Interaction partners of RNA-binding-deficient versus wild-type KSHV vIRF1 in lytic human TREx-BCBL1-RTA cells

Kaposi's sarcoma-associated herpesvirus vIRF1 binds RNA through an arginine-rich motif, and replacing arginines 161 to 163 with alanines (the AAA mutant) removes this ability. Strep-tagged wild-type or AAA vIRF1 was affinity-purified from KSHV-infected TREx-BCBL1-RTA primary effusion lymphoma cells undergoing lytic reactivation. Comparing the two shows which partners depend on an intact RNA-binding motif.

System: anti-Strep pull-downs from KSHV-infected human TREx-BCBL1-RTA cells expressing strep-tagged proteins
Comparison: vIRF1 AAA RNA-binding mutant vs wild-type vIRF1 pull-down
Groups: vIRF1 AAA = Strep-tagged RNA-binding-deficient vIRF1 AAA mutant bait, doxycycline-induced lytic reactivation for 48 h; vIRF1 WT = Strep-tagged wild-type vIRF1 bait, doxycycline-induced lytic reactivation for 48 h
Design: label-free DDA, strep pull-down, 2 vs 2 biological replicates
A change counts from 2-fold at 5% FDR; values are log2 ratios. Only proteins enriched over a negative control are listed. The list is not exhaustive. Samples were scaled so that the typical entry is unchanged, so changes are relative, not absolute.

Of 276 proteins tested, 51 were higher and 54 lower in “vIRF1 AAA” than in “vIRF1 WT”.

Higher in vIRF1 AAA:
gene	description	organism	log2_fold_change	replicates_agreeing
PANK4	4'-phosphopantetheine phosphatase	Homo sapiens	+10.4	2/2
BAG2	BAG family molecular chaperone regulator 2	Homo sapiens	+5.6	2/2
HSPBP1	Hsp70-binding protein 1	Homo sapiens	+4.1	2/2
BAG4	BAG family molecular chaperone regulator 4	Homo sapiens	+3.8	2/2
HSP90AB2P	Putative heat shock protein HSP 90-beta 2	Homo sapiens	+3.1	2/2
HSP90AA1	Heat shock protein HSP 90-alpha	Homo sapiens	+2.9	2/2
PRDX4	Peroxiredoxin-4	Homo sapiens	+2.8	2/2
STIP1	Stress-induced-phosphoprotein 1	Homo sapiens	+2.8	2/2
ORF68	Packaging protein UL32 homolog	Human herpesvirus 8 type P	+2.8	2/2
HSPD1	60 kDa heat shock protein, mitochondrial	Homo sapiens	+2.7	2/2
HSPA1B/HSPA1A	Heat shock 70 kDa protein 1B	Homo sapiens	+2.5	2/2
HSP90AB1	Heat shock protein HSP 90-beta	Homo sapiens	+2.4	2/2
ARF4	ADP-ribosylation factor 4	Homo sapiens	+2.4	2/2
HSPA8	Heat shock cognate 71 kDa protein	Homo sapiens	+2.4	2/2
HSPA6	Heat shock 70 kDa protein 6	Homo sapiens	+2.3	2/2
FHL3	Four and a half LIM domains protein 3	Homo sapiens	+2.3	2/2
GTSF1	Gametocyte-specific factor 1	Homo sapiens	+2.2	2/2
CFL1	Cofilin-1	Homo sapiens	+2.2	2/2
CACYBP	Calcyclin-binding protein	Homo sapiens	+2.2	2/2
DNAJA1	DnaJ homolog subfamily A member 1	Homo sapiens	+2.2	2/2
DNAJC10	DnaJ homolog subfamily C member 10	Homo sapiens	+2.1	2/2
NUP155	Nuclear pore complex protein Nup155	Homo sapiens	+2.0	2/2
LPXN	Leupaxin	Homo sapiens	+2.0	2/2
HSPH1	Heat shock protein 105 kDa	Homo sapiens	+2.0	2/2
TUBB8	Tubulin beta-8 chain	Homo sapiens	+2.0	2/2
SSR4	Translocon-associated protein subunit delta	Homo sapiens	+2.0	2/2
SLC25A12	Electrogenic aspartate/glutamate antiporter SLC25A12, mitochondrial	Homo sapiens	+1.8	2/2
CCT6A	T-complex protein 1 subunit zeta	Homo sapiens	+1.7	2/2
TUFM	Elongation factor Tu, mitochondrial	Homo sapiens	+1.7	2/2
SLC25A6	ADP/ATP translocase 3	Homo sapiens	+1.6	2/2
AHCY	Adenosylhomocysteinase	Homo sapiens	+1.6	2/2
IRF4	Interferon regulatory factor 4	Homo sapiens	+1.5	2/2
PPP6C	Serine/threonine-protein phosphatase 6 catalytic subunit	Homo sapiens	+1.5	2/2
HSPA9	Stress-70 protein, mitochondrial	Homo sapiens	+1.5	2/2
TUBA1A/TUBA3D/TUBA3C	Tubulin alpha-1A chain	Homo sapiens	+1.5	2/2
TUBA1B	Tubulin alpha-1B chain	Homo sapiens	+1.4	2/2
SLC25A5	ADP/ATP translocase 2	Homo sapiens	+1.4	2/2
CCT4	T-complex protein 1 subunit delta	Homo sapiens	+1.3	2/2
HPRT1	Hypoxanthine-guanine phosphoribosyltransferase	Homo sapiens	+1.3	2/2
POLR2H	DNA-directed RNA polymerases I, II, and III subunit RPABC3	Homo sapiens	+1.3	2/2
70	Thymidylate synthase	Human herpesvirus 8 type P	+1.2	2/2
CCT8	T-complex protein 1 subunit theta	Homo sapiens	+1.2	2/2
HSPA4	Heat shock 70 kDa protein 4	Homo sapiens	+1.1	2/2
CCT2	T-complex protein 1 subunit beta	Homo sapiens	+1.1	2/2
PPP2R1A	Serine/threonine-protein phosphatase 2A 65 kDa regulatory subunit A alpha isoform	Homo sapiens	+1.1	2/2
vIRF-1	VIRF-1	Human herpesvirus 8 type P	+1.1	2/2
CCT5	T-complex protein 1 subunit epsilon	Homo sapiens	+1.0	2/2
PRDX1	Peroxiredoxin-1	Homo sapiens	+1.0	2/2

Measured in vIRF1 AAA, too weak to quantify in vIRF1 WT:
gene_name	protein	organism	replicates_detected
TRIM27	Zinc finger protein RFP	Homo sapiens	2/2
TUBB2B/TUBB2A	Tubulin beta-2B chain	Homo sapiens	2/2
ORF42	Cytoplasmic envelopment protein 1	Human herpesvirus 8 type P	2/2

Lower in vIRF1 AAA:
symbol	protein	matched_species	log2_fold_change	replicates_agreeing
RPL12	Large ribosomal subunit protein uL11	Homo sapiens	-11.8	2/2
RPS3A	Small ribosomal subunit protein eS1	Homo sapiens	-11.2	2/2
RPL17	Large ribosomal subunit protein uL22	Homo sapiens	-10.5	2/2
RPS9	Small ribosomal subunit protein uS4	Homo sapiens	-10.2	2/2
RPL27	Large ribosomal subunit protein eL27	Homo sapiens	-10.2	2/2
PNMA5	Paraneoplastic antigen-like protein 5	Homo sapiens	-10.0	2/2
RPL35A	Large ribosomal subunit protein eL33	Homo sapiens	-9.9	2/2
RPL10A	Large ribosomal subunit protein uL1	Homo sapiens	-9.7	2/2
MAGEB2	Melanoma-associated antigen B2	Homo sapiens	-9.5	2/2
RPL4	Large ribosomal subunit protein uL4	Homo sapiens	-9.2	2/2
ORF11	Protein ORF11	Human herpesvirus 8 type P	-9.1	2/2
RPS4X	Small ribosomal subunit protein eS4, X isoform	Homo sapiens	-8.8	2/2
RPL29	Large ribosomal subunit protein eL29	Homo sapiens	-8.7	2/2
RPS2	Small ribosomal subunit protein uS5	Homo sapiens	-8.1	2/2
RPL30	Large ribosomal subunit protein eL30	Homo sapiens	-8.1	2/2
RPL10	Large ribosomal subunit protein uL16	Homo sapiens	-8.0	2/2
CT45A3/CT45A1/CT45A7/…	Cancer/testis antigen family 45 member A3	Homo sapiens	-7.4	2/2
RPS23	Small ribosomal subunit protein uS12	Homo sapiens	-7.4	2/2
RPL23A	Large ribosomal subunit protein uL23	Homo sapiens	-7.1	2/2
PARP1	Poly [ADP-ribose] polymerase 1	Homo sapiens	-7.0	2/2
ORF57	Post-transcriptional regulator MTA	Human herpesvirus 8 type P	-7.0	2/2
RPS16	Small ribosomal subunit protein uS9	Homo sapiens	-6.2	2/2
SYNCRIP	Heterogeneous nuclear ribonucleoprotein Q	Homo sapiens	-5.9	2/2
NAP1L1	Nucleosome assembly protein 1-like 1	Homo sapiens	-5.9	2/2
XRCC6	X-ray repair cross-complementing protein 6	Homo sapiens	-5.5	2/2
H2AC14/H2AC12/H2AJ/…	Histone H2A type 1-J	Homo sapiens	-5.4	2/2
RPS14	Small ribosomal subunit protein uS11	Homo sapiens	-5.3	2/2
CSNK2A1/CSNK2A3	Casein kinase II subunit alpha	Homo sapiens	-5.3	2/2
RPS15A	Small ribosomal subunit protein uS8	Homo sapiens	-5.0	2/2
RPSA	Small ribosomal subunit protein uS2	Homo sapiens	-5.0	2/2
KPNA2	Importin subunit alpha-1	Homo sapiens	-4.9	2/2
HNRNPA1/HNRNPA1L3/HNRNPA1L2	Heterogeneous nuclear ribonucleoprotein A1	Homo sapiens	-4.6	2/2
KCTD5	BTB/POZ domain-containing protein KCTD5	Homo sapiens	-4.5	2/2
PABPC1/PABPC3	Polyadenylate-binding protein 1	Homo sapiens	-4.5	2/2
ORF59	DNA polymerase processivity factor	Human herpesvirus 8 type P	-4.4	2/2
HNRNPU	Heterogeneous nuclear ribonucleoprotein U	Homo sapiens	-4.2	2/2
RPS10/RPS10P5	Small ribosomal subunit protein eS10	Homo sapiens	-4.1	2/2
RPS12	Small ribosomal subunit protein eS12	Homo sapiens	-4.1	2/2
HNRNPA2B1	Heterogeneous nuclear ribonucleoproteins A2/B1	Homo sapiens	-3.7	2/2
K8	E3 SUMO-protein ligase K-bZIP	Human herpesvirus 8 type P	-3.6	2/2
RSL1D1	Ribosomal L1 domain-containing protein 1	Homo sapiens	-3.4	2/2
SNRPD1	Small nuclear ribonucleoprotein Sm D1	Homo sapiens	-3.4	2/2
RPL23	Large ribosomal subunit protein uL14	Homo sapiens	-3.2	2/2
PTDSS1	Phosphatidylserine synthase 1	Homo sapiens	-3.1	2/2
NXN	Nucleoredoxin	Homo sapiens	-3.0	2/2
DDX17	Probable ATP-dependent RNA helicase DDX17	Homo sapiens	-2.8	2/2
SUPT5H	Transcription elongation factor SPT5	Homo sapiens	-2.5	2/2
SNX9	Sorting nexin-9	Homo sapiens	-2.3	2/2
PPM1G	Protein phosphatase 1G	Homo sapiens	-2.3	2/2
PTGES3	Prostaglandin E synthase 3	Homo sapiens	-2.2	2/2
PRPF19	Pre-mRNA-processing factor 19	Homo sapiens	-2.0	2/2
SERBP1	SERPINE1 mRNA-binding protein 1	Homo sapiens	-1.8	2/2
RPS3	Small ribosomal subunit protein uS3	Homo sapiens	-1.7	2/2
DDB1	DNA damage-binding protein 1	Homo sapiens	-1.1	2/2

Ribosomal proteins of both subunits, the viral proteins ORF57, ORF59 and ORF11, histone H2A and RNA-associated host proteins such as SYNCRIP and PARP1 are captured far less by the mutant. Instead, the mutant gathers HSP70 and HSP90 chaperones and their co-chaperones BAG2, HSPBP1, STIP1 and DNAJA1, a pattern that can indicate a partly misfolded protein.